## Candida albicans RNR22 (Rnr22p)

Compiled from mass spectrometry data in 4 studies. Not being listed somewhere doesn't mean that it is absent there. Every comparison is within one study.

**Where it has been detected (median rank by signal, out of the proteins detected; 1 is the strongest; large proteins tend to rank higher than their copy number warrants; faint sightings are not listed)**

* cultured cells | rank 1300 of 3600 (3 studies, 460 to 1700)
* bone marrow-derived macrophages (Mus musculus with Candida albicans) | rank 3900 of 9300 (1 study)

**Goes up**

* Candida albicans cells | gid5 deletion vs wild type | 1.5x (n=3)

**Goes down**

* Candida albicans SC5314 cells | YNB-NAG vs YNB minimal medium | 3.2x (n=4)
* Candida albicans SC5314 cells | Lee medium vs YNB minimal medium | 2.5x (n=4)
* Candida albicans SC5314 cells | Spider medium vs YNB minimal medium | 3.9x (n=4)